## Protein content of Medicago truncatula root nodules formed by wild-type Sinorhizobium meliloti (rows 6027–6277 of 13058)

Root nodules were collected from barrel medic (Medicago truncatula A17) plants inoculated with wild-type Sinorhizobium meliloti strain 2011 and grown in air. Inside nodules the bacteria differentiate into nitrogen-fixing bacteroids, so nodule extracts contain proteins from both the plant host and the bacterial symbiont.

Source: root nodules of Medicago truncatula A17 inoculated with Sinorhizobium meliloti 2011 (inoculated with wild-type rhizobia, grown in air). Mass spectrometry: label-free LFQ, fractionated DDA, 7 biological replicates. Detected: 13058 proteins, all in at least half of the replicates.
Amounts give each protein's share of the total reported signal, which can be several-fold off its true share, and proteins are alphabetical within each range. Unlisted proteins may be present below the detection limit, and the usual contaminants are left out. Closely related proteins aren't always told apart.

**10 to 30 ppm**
  11405306, Guanine nucleotide exchange factor, putative from Medicago truncatula
  11405495, Damaged DNA-binding protein from Medicago truncatula
  11406490, Glycogen synthase kinase from Medicago truncatula
  11407257, Katanin p60 ATPase subunit A-like protein from Medicago truncatula
  11407931, Amino-terminal region of chorein, A TM vesicle-mediated sorter from Medicago truncatula
  11410130, Endoglucanase from Medicago truncatula
  11413210, DNA helicase from Medicago truncatula
  11414023, NAD(P)-binding rossmann-fold protein from Medicago truncatula
  11414050, Histone deacetylase from Medicago truncatula
  11415368, Putative transcription factor WD40-like family from Medicago truncatula
  11416146, Putative dual-specificity kinase TKL-Pl-4 family from Medicago truncatula
  11416679, ADP/ATP carrier protein from Medicago truncatula
  11417702, Elongation factor Tu family protein from Medicago truncatula
  11417860, Fructan exohydrolase from Medicago truncatula
  11418387, 2OG-Fe(II) oxygenase family oxidoreductase from Medicago truncatula
  11418784, FAD linked oxidase, N-terminal from Medicago truncatula
  11419056, Emp24/gp25L/p24 family protein from Medicago truncatula
  11419592, Casein kinase I-like protein from Medicago truncatula
  11419727, ACT-like tyrosine kinase family protein from Medicago truncatula
  11420256, Putative transcription factor WD40-like family from Medicago truncatula
  11421120, Putative ribosomal protein L24e from Medicago truncatula
  11421264, FACT complex subunit SSRP1 from Medicago truncatula
  11422411, Putative STAR protein, homodimerization region from Medicago truncatula
  11423396, Putative SOUL heme-binding protein from Medicago truncatula
  11423536, Putative amino acid transporter, transmembrane domain-containing protein from Medicago truncatula
  11423837, Ubiquitin carboxyl-terminal hydrolase from Medicago truncatula
  11426038, Insulinase (Peptidase family M16) from Medicago truncatula
  11426730, Alpha/beta fold hydrolase from Medicago truncatula
  11427483, E3 ubiquitin-protein ligase from Medicago truncatula
  11427993, Alpha-taxilin-like protein from Medicago truncatula
  11428200, Leucine-rich repeat, plant specific from Medicago truncatula
  11428259, Eukaryotic translation initiation factor SUI1 from Medicago truncatula
  11428860, Nudix hydrolase-like protein from Medicago truncatula
  11429016, Hexosyltransferase from Medicago truncatula
  11429316, Folylpolyglutamate synthase from Medicago truncatula
  11429331, Transmembrane protein, putative from Medicago truncatula
  11429691, Putative mitochondrial carrier protein from Medicago truncatula
  11430849, DEAD-box ATP-dependent RNA helicase from Medicago truncatula
  11431271, Inhibitor of apoptosis-promoting Bax1 protein from Medicago truncatula
  11431440, Phosphoadenosine phosphosulfate reductase family protein from Medicago truncatula
  11431609, Long-chain acyl-CoA synthetase from Medicago truncatula
  11432596, Hexosyltransferase from Medicago truncatula
  11432872, ERD (Early-responsive to dehydration stress) family protein from Medicago truncatula
  11434073, Putative vacuolar protein sorting-associated protein 17, Vps17 from Medicago truncatula
  11434947, BSD domain protein from Medicago truncatula
  11435265, Glycosyltransferase from Medicago truncatula
  11436006, Coiled-coil vesicle tethering-like protein, putative from Medicago truncatula
  11436733, Plant synaptotagmin from Medicago truncatula
  11437065, Citrate synthase from Medicago truncatula
  11439858, Putative metallo-dependent phosphatase from Medicago truncatula
  11441117, Prolyl 4-hydroxylase alpha-like protein from Medicago truncatula
  11441286, Ribosomal protein L2, carboxy-terminal domain protein from Medicago truncatula
  11441644, FkbM family methyltransferase from Medicago truncatula
  11441760, ATP-dependent DNA helicase 2 subunit Ku70 from Medicago truncatula
  11441874, Synapse-associated protein, putative from Medicago truncatula
  11442101, LRR receptor-like kinase from Medicago truncatula
  11442951, Regulation of nuclear pre-mRNA domain protein from Medicago truncatula
  11444403, Electron transporter, putative from Medicago truncatula
  11444596, CXE carboxylesterase from Medicago truncatula
  11446098, Enoyl-CoA hydratase/isomerase family protein from Medicago truncatula
  11446499, Tryptophan synthase from Medicago truncatula
  11446585, Oleosin from Medicago truncatula
  11446703, Ubiquinone biosynthesis monooxygenase COQ6, mitochondrial from Medicago truncatula
  11446837, ATP-dependent RNA helicase DHX35 from Medicago truncatula
  25479856, Putative alpha,alpha-trehalose-phosphate synthase (UDP-forming) from Medicago truncatula
  25482503, 2,4-dihydroxyhept-2-ene-1,7-dioic acid aldolase, putative from Medicago truncatula
  25483469, Putative cyclase-associated protein CAP/septum formation inhibitor MinC from Medicago truncatula
  25483565, Dirigent protein from Medicago truncatula
  25483684, Embryo defective 2016 protein from Medicago truncatula
  25484177, Myosin family XI heavy chain from Medicago truncatula
  25484511, 4,5-DOPA dioxygenase extradiol-like protein from Medicago truncatula
  25484761, Glutathione S-transferase, amino-terminal domain protein from Medicago truncatula
  25485251, Chaperone DnaJ domain protein from Medicago truncatula
  25485314, Pre-mRNA-processing 40A-like protein from Medicago truncatula
  25485443, Grap2/cyclin-D-interacting protein from Medicago truncatula
  25485505, Alpha-glucosidase from Medicago truncatula
  25486085, Putative transcription factor C2H2 family from Medicago truncatula
  25486907, Ent-kaurene synthase from Medicago truncatula
  25486908, 50S ribosomal protein L7/L12 from Medicago truncatula
  25487896, GRAS family transcription factor from Medicago truncatula
  25488334, Glucosidase II beta subunit-like protein from Medicago truncatula
  25489424, Glycoside hydrolase family 3 amino-terminal domain protein from Medicago truncatula
  25490204, PfkB family carbohydrate kinase from Medicago truncatula
  25491145, Carboxypeptidase from Medicago truncatula
  25491786, Calcium-dependent lipid-binding (CaLB domain) family protein from Medicago truncatula
  25492174, Putative strictosidine synthase transcription factor WD40-like family from Medicago truncatula
  25492384, Carboxypeptidase from Medicago truncatula
  25492944, Putative nucleotide-binding alpha-beta plait domain-containing protein from Medicago truncatula
  25493067, Cytochrome P450 family flavone synthase from Medicago truncatula
  25494434, Putative (S)-norcoclaurine synthase from Medicago truncatula
  25495138, Putative ribosomal protein S11 from Medicago truncatula
  25496682, Dual-specificity kinase domain protein from Medicago truncatula
  25497476, Methyltransferase family protein from Medicago truncatula
  25497744, Omega-hydroxypalmitate O-feruloyl transferase from Medicago truncatula
  25497844, ClC chloride channel family protein from Medicago truncatula
  25499521, Putative ribosomal protein S19/S15 from Medicago truncatula
  25499680, Mediator of RNA polymerase II transcription subunit 14 from Medicago truncatula
  25499756, Exportin-T from Medicago truncatula
  25499790, Putative small GTPase superfamily, P-loop containing nucleoside triphosphate hydrolase from Medicago truncatula
  25500394, NADP-specific glutamate dehydrogenase from Medicago truncatula
  25500751, Serine acetyltransferase from Medicago truncatula
  25501669, Catalytic/pyridoxal phosphate-binding protein from Medicago truncatula
  25502078, Putative leucine-rich repeat domain, L domain-containing protein from Medicago truncatula
  25502117, Serine/threonine-protein phosphatase from Medicago truncatula
  25502443, Putative chromatin regulator PHD family from Medicago truncatula
  A0A072TL89, Putative small heat shock protein HSP20 from Medicago truncatula
  A0A072TPA7, Calcium-dependent phospholipid-binding copine family protein from Medicago truncatula
  A0A072TSG6, 5-formyltetrahydrofolate cyclo-ligase from Medicago truncatula
  A0A072U370, BZIP transcription factor family protein from Medicago truncatula
  A0A072UB23, Polynucleotide phosphatase/kinase from Medicago truncatula
  A0A072UC91, Lipid phosphate phosphatase-like protein from Medicago truncatula
  A0A072UEJ4, Maternal effect embryo arrest protein from Medicago truncatula
  A0A072UI87, ARF GTPase activator from Medicago truncatula
  A0A072UJE5, S-acyltransferase from Medicago truncatula
  A0A072ULG8, Expansin A1 from Medicago truncatula
  A0A072UP74, FYVE zinc finger protein from Medicago truncatula
  A0A072UR36, Prephenate dehydrogenase from Medicago truncatula
  A0A072URE9, Ubiquitin-conjugating enzyme from Medicago truncatula
  A0A072US52, U-box kinase family protein from Medicago truncatula
  A0A072UUQ5, NAD(P)H dehydrogenase B2 from Medicago truncatula
  A0A072V0X9, Ubiquitin-associated/TS-N domain protein, putative from Medicago truncatula
  A0A072V337, FGGY family of carbohydrate kinase from Medicago truncatula
  A0A072V4L5, Malonyl-CoA decarboxylase from Medicago truncatula
  A0A072V8V0, 5-AMP-activated kinase-like protein, putative from Medicago truncatula
  A0A072VC19, Beta-galactosidase from Medicago truncatula
  A0A072VHL1, Peptide transporter from Medicago truncatula
  A0A072VNW0, Low-temperature-induced 65 kDa protein from Medicago truncatula
  A2Q4I7, Hydroxymethylglutaryl-CoA lyase from Medicago truncatula
  allA1, Putative ureidoglycolate hydrolase from Sinorhizobium meliloti
  aroK, Putative shikimate kinase I from Sinorhizobium meliloti
  bmt, Betaine-homocysteine methyltransferase from Sinorhizobium meliloti
  chvG, Signal transduction histidine kinase,regulator of succinoglycan synthesis from Sinorhizobium meliloti
  dhe, Putative (S)-2-haloacid dehalogenase IVA from Sinorhizobium meliloti
  exoN, UDPglucose pyrophosphorylase from Sinorhizobium meliloti
  frcK, Putative fructose transport system kinase from Sinorhizobium meliloti
  G7I6Z0, Kinesin-associated protein from Medicago truncatula
  G7IAM8, RNA polymerase III subunit C3 from Medicago truncatula
  G7IBU3, Gigantea protein 1B from Medicago truncatula
  G7IDI6, Nuclear pore complex protein NUP1-like from Medicago truncatula
  G7IF88, Putative adenosinetriphosphatase from Medicago truncatula
  G7INL9, Ribosome biogenesis protein BOP1 homolog from Medicago truncatula
  G7IT78, Evolutionarily carboxy-terminal region protein from Medicago truncatula
  G7J356, Growth regulator-like protein from Medicago truncatula
  G7J6B7, NAD(P)-binding rossmann-fold protein from Medicago truncatula
  G7J6K5, Glucan endo-1,3-beta-glucosidase-like protein from Medicago truncatula
  G7J765, Bifunctional dihydrofolate reductase-thymidylate synthase from Medicago truncatula
  G7J9Z4, Protein YIPF from Medicago truncatula
  G7JAC7, Nucleotide/sugar transporter family protein from Medicago truncatula
  G7JB78, Nuclear pore complex-like protein from Medicago truncatula
  G7JBG4, Zn-finger, RanBP-type, containing protein from Medicago truncatula
  G7JLA0, DNA-directed RNA polymerase subunit from Medicago truncatula
  G7JYQ3, Mediator of RNA polymerase II transcription subunit 8, putative from Medicago truncatula
  G7K3F2, LRR receptor-like kinase from Medicago truncatula
  G7K9T6, 50S ribosomal L9-like protein from Medicago truncatula
  G7KCB4, Glycerol-3-phosphate acyltransferase, chloroplastic from Medicago truncatula
  G7KD14, ATP-dependent RNA helicase, putative from Medicago truncatula
  G7KDD0, LRR receptor-like kinase from Medicago truncatula
  G7KJ72, Putative vacuolar protein sorting-associated protein Ist1 from Medicago truncatula
  G7KN84, Tether containing UBX domain for GLUT4-like protein from Medicago truncatula
  G7KVN8, Putative SLC26A/SulP transporter from Medicago truncatula
  G7KW28, LURP-one-like protein from Medicago truncatula
  G7L3J8, DEAD-box ATP-dependent RNA helicase-like protein from Medicago truncatula
  G7L401, Exosome complex exonuclease RRP41 from Medicago truncatula
  G7L473, Membrane-anchored ubiquitin-fold protein from Medicago truncatula
  G7LBH8, Vacuolar fusion CCZ1-like protein from Medicago truncatula
  G7LIK7, Isochorismatase hydrolase family protein from Medicago truncatula
  G7LIP4, Acyl-activating enzyme 17, peroxisomal protein, putative from Medicago truncatula
  G7LIW7, Ethanolamine-phosphate cytidylyltransferase from Medicago truncatula
  Glb1-3, Anaerobic nitrite reductase Glb1-3 from Medicago truncatula
  glgA1, putative glycogen synthase (starch [bacterial glycogen] synthase) from Sinorhizobium meliloti
  gmk, putative guanylate kinase from Sinorhizobium meliloti
  gst2, Putative glutathione S-transferase from Sinorhizobium meliloti
  hutH1, Putative histidine ammonia-lyase histidase from Sinorhizobium meliloti
  I3SW40, F-box/LRR plant protein from Medicago truncatula
  I3SYW8, NAD(P)-binding rossmann-fold protein from Medicago truncatula
  ID:35916110, ABC transporter,periplasmic solute-binding protein from Sinorhizobium meliloti
  ID:35917083, hypothetical protein from Sinorhizobium meliloti
  ID:35919887, oxidoreductase from Sinorhizobium meliloti
  ID:35935090, hypothetical protein from Sinorhizobium meliloti
  ID:35935435, Putative aminotransferase from Sinorhizobium meliloti
  ID:35935441, Putative transcriptional regulator from Sinorhizobium meliloti
  ID:35936243, Putative nitrate transport protein from Sinorhizobium meliloti
  ID:35936308, Putative sugar isomerase from Sinorhizobium meliloti
  ID:35936397, hypothetical protein from Sinorhizobium meliloti
  ID:35936465, hypothetical protein,transthyretin-like protein from Sinorhizobium meliloti
  ID:35937454, hypothetical protein from Sinorhizobium meliloti
  ID:35938330, Putative sugar ABC transporter from Sinorhizobium meliloti
  ID:35965392, Flavin-containing monooxygenase family protein / FMO family protein from Sinorhizobium meliloti
  ID:35965462, Putative taurine,valine,isoleucine and leucine ABC transporter,periplasmic solute-binding component from Sinorhizobium meliloti
  ID:35965519, hypothetical protein from Sinorhizobium meliloti
  ID:35965959, Putative deoxycytidine triphosphate deaminase from Sinorhizobium meliloti
  ID:35966296, putative transmembrane protein from Sinorhizobium meliloti
  ID:35966325, hypothetical protein from Sinorhizobium meliloti
  ID:35966531, putative alcohol dehydrogenase from Sinorhizobium meliloti
  ID:35966614, putative glycine betaine ABC transporter,permease from Sinorhizobium meliloti
  ID:35967138, hypothetical protein from Sinorhizobium meliloti
  ID:35967264, Putative ABC transporter ATP-binding protein from Sinorhizobium meliloti
  ID:35967590, Hypothetical protein from Sinorhizobium meliloti
  ID:35967613, putative transmembrane protein from Sinorhizobium meliloti
  ID:35967814, Putative TRAP-type permease from Sinorhizobium meliloti
  ID:35968124, hypothetical protein from Sinorhizobium meliloti
  ID:35968368, Hydrolase/peptidase from Sinorhizobium meliloti
  ID:35968402, putative transmembrane protein from Sinorhizobium meliloti
  ID:35968448, Putative dipeptidase from Sinorhizobium meliloti
  ID:35968604, Putative transcription regulator from Sinorhizobium meliloti
  ID:35968634, Putative glycine-betaine and choline ABC transporter,periplasmic solute-binding component from Sinorhizobium meliloti
  ID:35968640, hypothetical protein from Sinorhizobium meliloti
  ID:35969104, hypothetical protein from Sinorhizobium meliloti
  ID:35969135, Oxidoreductase from Sinorhizobium meliloti
  ID:35969137, Putative DL-2-aminoadipic acid ABC transporter,periplasmic solute-binding component from Sinorhizobium meliloti
  ID:35969212, Short-chain type dehydrogenase/reductase from Sinorhizobium meliloti
  ID:35973408, Putative dextrin ABC transporter, periplasmic solute-binding component from Sinorhizobium meliloti
  lnt, Apolipoprotein N-acyltransferase (acid-inducible gene) transmembrane from Sinorhizobium meliloti
  MtN9, Matrixin family protein from Medicago truncatula
  MTR_1g029400, Putative LIM-domain binding protein/SEUSS from Medicago truncatula
  MTR_1g045800, Ras-GTPase-activating protein-binding protein from Medicago truncatula
  MTR_1g102030, GDP-fucose protein O-fucosyltransferase from Medicago truncatula
  MTR_1g117000, Phosphoglucan, water dikinase, putative from Medicago truncatula
  MTR_2g021320, Guanylate kinase-like protein from Medicago truncatula
  MTR_2g072380, Cytochrome P450 family 72 protein from Medicago truncatula
  MTR_2g096000, DNA-binding protein, putative from Medicago truncatula
  MTR_2g102283, Group 1 family glycosyltransferase from Medicago truncatula
  MTR_3g013450, Uncharacterized protein from Medicago truncatula
  MTR_3g069830, Nodule Cysteine-Rich (NCR) secreted peptide from Medicago truncatula
  MTR_3g118520, N-acetylglucosaminyltransferase I from Medicago truncatula
  MTR_4g033900, Nodule Cysteine-Rich (NCR) secreted peptide from Medicago truncatula
  MTR_4g057190, Transmembrane protein, putative from Medicago truncatula
  MTR_4g059530, Telomere recombination domain protein from Medicago truncatula
  MTR_4g081120, Ribosomal protein S13P/S18e from Medicago truncatula
  MTR_4g485640, UDP-glucosyltransferase 73B2 from Medicago truncatula
  MTR_5g037630, Disease resistance protein (TIR-NBS-LRR class) from Medicago truncatula
  MTR_5g080880, Glycoprotein family protein from Medicago truncatula
  MTR_5g092870, Syntaxin protein from Medicago truncatula
  MTR_6g079830, Pentatricopeptide (PPR) repeat protein from Medicago truncatula
  MTR_6g087140, Ninja-family protein mc410 from Medicago truncatula
  MTR_7g057520, Nuclear transport factor 2 and RNA recognition motif protein from Medicago truncatula
  MTR_8g076890, Thioredoxin-like/ATP-binding protein from Medicago truncatula
  MTR_8g079465, Zinc ion-binding protein from Medicago truncatula
  MTR_8g101230, Adhesion regulating molecule protein, putative from Medicago truncatula
  NR2, Nitrate reductase from Medicago truncatula
  ntrB, Nitrogen assimilation regulatory protein from Sinorhizobium meliloti
  P5CS3, Delta-1-pyrroline-5-carboxylate synthase from Medicago truncatula
  prsE, Type I secretion membrane fusion protein,HlyD family,necessary for low-molecular-weight succinoglycan biosynthesis from Sinorhizobium meliloti
  purD, putative phosphoribosylamine--glycine ligase from Sinorhizobium meliloti
  RBP2, RNA-binding protein 2 from Medicago truncatula
  ribF, putative riboflavin biosynthesis protein RibF from Sinorhizobium meliloti
  secD1, Putative protein-export membrane protein from Sinorhizobium meliloti
  tatC, Sec-independent translocase transmembrane protein from Sinorhizobium meliloti
  tgt, putative queuine tRNA-ribosyltransferase (tRNA-guanine transglycosylase) from Sinorhizobium meliloti
  tme, NADP-dependent malic enzyme protein from Sinorhizobium meliloti
  ureC, Urease alpha subunit from Sinorhizobium meliloti